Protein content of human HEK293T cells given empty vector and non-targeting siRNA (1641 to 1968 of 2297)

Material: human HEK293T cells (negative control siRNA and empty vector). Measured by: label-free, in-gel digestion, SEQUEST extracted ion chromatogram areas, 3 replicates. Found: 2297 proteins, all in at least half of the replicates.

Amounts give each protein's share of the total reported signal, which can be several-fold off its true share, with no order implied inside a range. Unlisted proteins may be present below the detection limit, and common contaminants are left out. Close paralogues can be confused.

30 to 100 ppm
A0A0B4J2A0 (Sedoheptulokinase); AHNAK (Neuroblast differentiation-associated protein AHNAK); ALKBH5 (RNA demethylase ALKBH5); ANKFY1 (Rabankyrin-5); ANXA1 (Annexin A1); ARHGEF1 (Rho guanine nucleotide exchange factor 1); ARHGEF2 (Rho guanine nucleotide exchange factor 2); ARL8B (ADP-ribosylation factor-like protein 8B); ARMCX3 (Armadillo repeat-containing X-linked protein 3).
ATG9A (Autophagy-related protein 9A); ATL2 (Atlastin-2); ATL3 (Atlastin-3); ATP5PF (ATP synthase peripheral stalk subunit F6, mitochondrial); ATP6V1D (V-type proton ATPase subunit D); AUP1 (Lipid droplet-regulating VLDL assembly factor AUP1); BAZ1B (Tyrosine-protein kinase BAZ1B); BIRC6 (Dual E2 ubiquitin-conjugating enzyme/E3 ubiquitin-protein ligase BIRC6); BRD4 (Bromodomain-containing protein 4).
BRD8 (Bromodomain-containing protein 8); BRIX1 (Ribosome biogenesis protein BRX1 homolog); BTAF1 (TATA-binding protein-associated factor 172); CAB39 (Calcium-binding protein 39); CAND2 (Cullin-associated NEDD8-dissociated protein 2); CBFB (Core-binding factor subunit beta); CCDC22 (Coiled-coil domain-containing protein 22); CFAP298 (Cilia- and flagella-associated protein 298); CHAMP1 (Chromosome alignment-maintaining phosphoprotein 1).
CHRAC1 (Chromatin accessibility complex protein 1); CLIC4 (Chloride intracellular channel protein 4); CLINT1 (Clathrin interactor 1); CLIP1 (CAP-Gly domain-containing linker protein 1); CNBP (CCHC-type zinc finger nucleic acid binding protein); COASY (Bifunctional coenzyme A synthase); CPSF1 (Cleavage and polyadenylation specificity factor subunit 1); CSNK1E (Casein kinase I isoform epsilon); CYRIB (CYFIP-related Rac1 interactor B).
DDX18 (ATP-dependent RNA helicase DDX18); DDX24 (ATP-dependent RNA helicase DDX24); DDX49 (Probable ATP-dependent RNA helicase DDX49); DHX57 (Putative ATP-dependent RNA helicase DHX57); DICER1 (Endoribonuclease Dicer); DIDO1 (Death-inducer obliterator 1); DNAJC13 (DnaJ homolog subfamily C member 13); DUSP9 (Dual specificity protein phosphatase 9); ECHDC1 (Ethylmalonyl-CoA decarboxylase).
ECI2 (Enoyl-CoA delta isomerase 2, mitochondrial); EIF2B3 (Translation initiation factor eIF2B subunit gamma); EIF3M (Eukaryotic translation initiation factor 3 subunit M); EMC4 (ER membrane protein complex subunit 4); ENOPH1 (Enolase-phosphatase E1); EPB41L3 (Band 4.1-like protein 3); EPN1 (Epsin-1); ERAL1 (GTPase Era, mitochondrial); ERCC6L (DNA excision repair protein ERCC-6-like).
EXOC2 (Exocyst complex component 2); EXOC4 (Exocyst complex component 4); EXOSC7 (Exosome complex component RRP42); EXOSC8 (Exosome complex component RRP43); FAM162A (Protein FAM162A); FAM98B (Protein FAM98B); FDXR (NADPH:adrenodoxin oxidoreductase, mitochondrial); FLAD1 (FAD synthase); FXN (Frataxin, mitochondrial).
FXR1 (Fragile X mental retardation syndrome-related protein 1); FXR2 (RNA-binding protein FXR2); FYCO1 (FYVE and coiled-coil domain-containing protein 1); GALNT2 (Polypeptide N-acetylgalactosaminyltransferase 2); GBF1 (Golgi-specific brefeldin A-resistance guanine nucleotide exchange factor 1); GGCT (Gamma-glutamylcyclotransferase); GLRX5 (Glutaredoxin-related protein 5, mitochondrial); GNL2 (Nucleolar GTP-binding protein 2); GNPNAT1 (Glucosamine 6-phosphate N-acetyltransferase).
GOLGA3 (Golgin subfamily A member 3); GOLIM4 (Golgi integral membrane protein 4); GRHPR (Glyoxylate reductase/hydroxypyruvate reductase); GSK3B (Glycogen synthase kinase-3 beta); GTF3C5 (General transcription factor 3C polypeptide 5); HLA-A (HLA class I histocompatibility antigen, A alpha chain); HLTF (Helicase-like transcription factor); HOOK1 (Protein Hook homolog 1); HOOK3 (Protein Hook homolog 3).
HTT (Huntingtin); INTS13 (Integrator complex subunit 13); INTS5 (Integrator complex subunit 5); IWS1 (Protein IWS1 homolog); JUP (Junction plakoglobin); KCTD12 (BTB/POZ domain-containing protein KCTD12); KDM3B (Lysine-specific demethylase 3B); KDM5C (Lysine-specific demethylase 5C); KIF23 (Kinesin-like protein).
KNTC1 (Kinetochore-associated protein 1); L2HGDH (L-2-hydroxyglutarate dehydrogenase, mitochondrial); LAMB1 (Laminin subunit beta-1); LARP4 (La-related protein 4); LMAN1 (Protein ERGIC-53); LNPK (Endoplasmic reticulum junction formation protein lunapark); MACROD1 (ADP-ribose glycohydrolase MACROD1); MAP1B (Microtubule-associated protein 1B); MAP1S (Microtubule-associated protein 1S).
MAPRE2 (Microtubule-associated protein RP/EB family member 2); METAP1 (Methionine aminopeptidase 1); METAP2 (Methionine aminopeptidase 2); MMUT (Methylmalonyl-CoA mutase, mitochondrial); MPG (DNA-3-methyladenine glycosylase); MRPL2 (39S ribosomal protein L2, mitochondrial); MRPL46 (Large ribosomal subunit protein mL46); MRPL49 (Large ribosomal subunit protein mL49); MRPS26 (Small ribosomal subunit protein mS26).
MRPS34 (Small ribosomal subunit protein mS34); MTX1 (Metaxin-1); NAT10 (RNA cytidine acetyltransferase); NCAPD3 (Condensin-2 complex subunit D3); NCDN (Neurochondrin); NDUFA10 (NADH dehydrogenase [ubiquinone] 1 alpha subcomplex subunit 10, mitochondrial); NDUFS7 (NADH dehydrogenase [ubiquinone] iron-sulfur protein 7, mitochondrial); NDUFV2 (NADH dehydrogenase [ubiquinone] flavoprotein 2, mitochondrial); NEK9 (Serine/threonine-protein kinase Nek9).
NELFA (Negative elongation factor A); NIPSNAP1 (Protein NipSnap homolog 1); NLE1 (Notchless protein homolog 1); NT5DC2 (5'-nucleotidase domain-containing protein 2); NUCB2 (Nucleobindin-2); NUP58 (Nucleoporin p58/p45); NVL (Nuclear valosin-containing protein-like); NXF1 (Nuclear RNA export factor 1); OGFR (Opioid growth factor receptor).
OSGEP (tRNA N6-adenosine threonylcarbamoyltransferase); PAFAH1B1 (Platelet-activating factor acetylhydrolase IB subunit beta); PALS1 (Protein PALS1); PAWR (PRKC apoptosis WT1 regulator protein); PCM1 (Pericentriolar material 1 protein); PDCD11 (Protein RRP5 homolog); PES1 (Pescadillo homolog); PIGS (GPI-anchor transamidase component PIGS); PIR (Pirin).
PLCB3 (1-phosphatidylinositol 4,5-bisphosphate phosphodiesterase beta-3); PLOD1 (Procollagen-lysine,2-oxoglutarate 5-dioxygenase 1); PLOD3 (Multifunctional procollagen lysine hydroxylase and glycosyltransferase LH3); PM20D2 (Xaa-Arg dipeptidase); PNN (Pinin); POLR2C (DNA-directed RNA polymerase II subunit RPB3); POLR2H (DNA-directed RNA polymerases I, II, and III subunit RPABC3); POP1 (Ribonucleases P/MRP protein subunit POP1); POU2F1 (POU domain protein).
PPP6R3 (Serine/threonine-protein phosphatase 6 regulatory subunit 3); PPT1 (Palmitoyl-protein thioesterase 1); PTCD3 (Small ribosomal subunit protein mS39); PTK7 (Inactive tyrosine-protein kinase 7); PTPA (Serine/threonine-protein phosphatase 2A activator); PTPRF (Receptor-type tyrosine-protein phosphatase F); PUS1 (tRNA pseudouridine synthase); PYCR3 (Pyrroline-5-carboxylate reductase 3); RAB3GAP2 (Rab3 GTPase-activating protein non-catalytic subunit).
RAB5B (Ras-related protein Rab-5B); RAD21 (Double-strand-break repair protein rad21 homolog); RBM17 (Splicing factor 45); RBM27 (RNA-binding protein 27); RBM34 (RNA-binding protein 34); RBM6 (RNA-binding protein 6); RFC1 (Replication factor C subunit 1); RNASEH2C (Ribonuclease H2 subunit C); RNF214 (RING finger protein 214).
RNF40 (E3 ubiquitin-protein ligase BRE1B); ROCK2 (Rho-associated protein kinase 2); RPS19BP1 (Active regulator of SIRT1); RRP1 (Ribosomal RNA processing protein 1 homolog A); SAMHD1 (Deoxynucleoside triphosphate triphosphohydrolase SAMHD1); SARS2 (Serine--tRNA ligase, mitochondrial); SCLY (Selenocysteine lyase); SELO (Selenoprotein O); SENP3 (Sentrin-specific protease 3).
SGTA (Small glutamine-rich tetratricopeptide repeat-containing protein alpha); SH3GLB1 (Endophilin-B1); SHOC2 (Leucine-rich repeat protein SHOC-2); SMARCA1 (SWI/SNF-related matrix-associated actin-dependent regulator of chromatin subfamily A member 1); SMARCE1 (SWI/SNF-related matrix-associated actin-dependent regulator of chromatin subfamily E member 1); SNX6 (Sorting nexin-6); SPTBN2 (Spectrin beta chain, non-erythrocytic 2); SRPRA (Signal recognition particle receptor subunit alpha); STAT3 (Signal transducer and activator of transcription 3).
STAU1 (Double-stranded RNA-binding protein Staufen homolog 1); STRN (Striatin); STXBP2 (Syntaxin-binding protein 2); SUN1 (SUN domain-containing protein 1); SUN2 (SUN domain-containing protein 2); SUPV3L1 (ATP-dependent RNA helicase SUPV3L1, mitochondrial); SYNJ2BP (Synaptojanin-2-binding protein); TBC1D13 (TBC1 domain family member 13); TIMELESS (Protein timeless homolog).
TJP1 (Tight junction protein ZO-1); TMOD3 (Tropomodulin-3); TOLLIP (Toll-interacting protein); TP53BP1 (TP53-binding protein 1); TRIP12 (E3 ubiquitin-protein ligase TRIP12); TRMT11 (tRNA (guanine(10)-N(2))-methyltransferase TRMT11); UBXN7 (UBX domain-containing protein 7); UQCRH (Cytochrome b-c1 complex subunit 6, mitochondrial); URB2 (Unhealthy ribosome biogenesis protein 2 homolog).
USP24 (Ubiquitin carboxyl-terminal hydrolase 24); USP28 (Ubiquitin carboxyl-terminal hydrolase 28); USP47 (Ubiquitin carboxyl-terminal hydrolase 47); UTRN (Utrophin); VPS16 (Vacuolar protein sorting-associated protein 16 homolog); VPS25 (Vacuolar protein-sorting-associated protein 25); VPS45 (Vacuolar protein sorting-associated protein 45); VPS51 (Vacuolar protein sorting-associated protein 51 homolog); VRK1 (Serine/threonine-protein kinase VRK1).
WASL (Actin nucleation-promoting factor WASL); XAB2 (Pre-mRNA-splicing factor SYF1); XPNPEP1 (Xaa-Pro aminopeptidase 1); ZC3H4 (Zinc finger CCCH domain-containing protein 4); ZCCHC8 (Zinc finger CCHC domain-containing protein 8); ZNF24 (Zinc finger protein 24); ZNF503 (Zinc finger protein 503); ZNF598 (E3 ubiquitin-protein ligase ZNF598).

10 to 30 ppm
AARSD1 (Alanyl-tRNA editing protein Aarsd1); AASS (Alpha-aminoadipic semialdehyde synthase, mitochondrial); ACAD9 (Complex I assembly factor ACAD9, mitochondrial); AHCTF1 (Protein ELYS); ANKLE2 (Ankyrin repeat and LEM domain-containing protein 2); ARF6 (ADP-ribosylation factor 6); ARFGAP1 (ADP-ribosylation factor GTPase-activating protein 1); ARFIP1 (Arfaptin-1); ARL6IP5 (PRA1 family protein 3); ATAD1 (Outer mitochondrial transmembrane helix translocase); ATP6V1G1 (V-type proton ATPase subunit G 1); BAG3 (BAG family molecular chaperone regulator 3); BICD2 (Protein bicaudal D homolog 2); BUD23 (18S rRNA (guanine-N(7))-methyltransferase); C17orf49 (Chromatin complexes subunit BAP18); C8orf33 (UPF0488 protein C8orf33); CAMK2D (Calcium/calmodulin-dependent protein kinase (CaM kinase) II delta, isoform CRA_e); CCS (Copper chaperone for superoxide dismutase); CDC27 (Cell division cycle 27, isoform CRA_c); CHAF1B (Chromatin assembly factor 1 subunit B); CTTN (Src substrate cortactin); DCPS (m7GpppX diphosphatase); DCUN1D5 (DCN1-like protein 5); DIAPH2 (Diaphanous homolog 2 (Drosophila), isoform CRA_c); DIAPH3 (Protein diaphanous homolog 3); DNAJA3 (DnaJ homolog subfamily A member 3, mitochondrial); DYNC2H1 (Cytoplasmic dynein 2 heavy chain 1).
EFHD2 (EF-hand domain-containing protein D2); EIF4E2 (Eukaryotic translation initiation factor 4E type 2); EIF4EBP1 (Eukaryotic translation initiation factor 4E-binding protein 1); ELP3 (Elongator complex protein 3); ERC1 (ELKS/Rab6-interacting/CAST family member 1); FADD (FAS-associated death domain protein); FAHD2A (Oxaloacetate tautomerase FAHD2A, mitochondrial); FAM169A (Soluble lamin-associated protein of 75 kDa); FAM21A (WASH complex subunit FAM21A); GCC2 (GRIP and coiled-coil domain-containing protein 2); GFM2 (Ribosome-releasing factor 2, mitochondrial); GINS1 (DNA replication complex GINS protein PSF1); GIPC1 (PDZ domain-containing protein GIPC1); GLUL (Glutamine synthetase); GMFB (Glia maturation factor beta); GNL1 (Guanine nucleotide-binding protein-like 1); GPHN (Gephyrin); GPKOW (G-patch domain and KOW motifs-containing protein); HBS1L (HBS1-like protein); IST1 (IST1 homolog); KIF13B (Kinesin-like protein KIF13B); KMT2A (Histone-lysine N-methyltransferase 2A); KPNA4 (Importin subunit alpha-3); LARP4B (La-related protein 4B); LIG1 (DNA ligase); LTV1 (Protein LTV1 homolog); MAP7 (Ensconsin).
MARK2 (Serine/threonine-protein kinase MARK2); MICALL1 (MICAL-like protein 1); MRPL44 (Large ribosomal subunit protein mL44); MRPS14 (Small ribosomal subunit protein uS14m); MVK (Mevalonate kinase); NBN (Nibrin); NDUFA7 (NADH dehydrogenase [ubiquinone] 1 alpha subcomplex subunit 7); NDUFS8 (NADH dehydrogenase [ubiquinone] iron-sulfur protein 8, mitochondrial); NELFCD (Negative elongation factor C/D); NIT2 (Omega-amidase NIT2); NNT (NAD(P) transhydrogenase, mitochondrial); NOM1 (Nucleolar MIF4G domain-containing protein 1); NOP14 (Nucleolar protein 14); NUDT16 (U8 snoRNA-decapping enzyme); NUP37 (Nucleoporin Nup37); PAF1 (RNA polymerase II-associated factor 1 homolog); PAPOLA (Poly(A) polymerase alpha); PELO (Protein pelota homolog); PGM3 (Phosphoacetylglucosamine mutase); PINX1 (PIN2/TERF1-interacting telomerase inhibitor 1); PIP4K2C (Phosphatidylinositol 5-phosphate 4-kinase type-2 gamma); PMVK (Phosphomevalonate kinase); POLA1 (DNA polymerase); POLE (DNA polymerase epsilon catalytic subunit A); POLR3E (DNA-directed RNA polymerase III subunit RPC5); PREB (Guanine nucleotide-exchange factor SEC12); PRKAG1 (5'-AMP-activated protein kinase subunit gamma-1).
PSME4 (Proteasome activator complex subunit 4); PUM1 (Pumilio homolog 1); RAB3GAP1 (Rab3 GTPase-activating protein catalytic subunit); RABGAP1 (Rab GTPase-activating protein 1); RABL6 (Rab-like protein 6); RBM12B (RNA-binding protein 12B); SEPHS1 (Selenide, water dikinase 1); SETD3 (Actin-histidine N-methyltransferase); SFXN4 (Sideroflexin-4); SLC35A4 (SLC35A4 upstream open reading frame protein); SMPD4 (Sphingomyelin phosphodiesterase 4); SNRPE (Small nuclear ribonucleoprotein E); SRSF5 (Serine/arginine-rich splicing factor 5); STRN4 (Striatin-4); STT3A (Dolichyl-diphosphooligosaccharide--protein glycosyltransferase subunit STT3A); TBC1D9B (TBC1 domain family member 9B); TELO2 (Telomere length regulation protein TEL2 homolog); TJP2 (Tight junction protein 2); TMEM126A (Transmembrane protein 126A); TOM1 (Target of Myb1 membrane trafficking protein); TRIP11 (Thyroid receptor-interacting protein 11); TRRAP (Transformation/transcription domain-associated protein); TTI1 (TELO2-interacting protein 1 homolog); UBAP2 (Ubiquitin-associated protein 2); UBE2T (Ubiquitin-conjugating enzyme E2 T); URB1 (Nucleolar pre-ribosomal-associated protein 1); VPS29 (Vacuolar protein sorting-associated protein 29).
WASHC4 (WASH complex subunit 4); WNK1 (Serine/threonine-protein kinase WNK1); ZC3HAV1L (Zinc finger CCCH-type antiviral protein 1-like); ZFR (Zinc finger RNA-binding protein); ZNF687 (Zinc finger protein 687).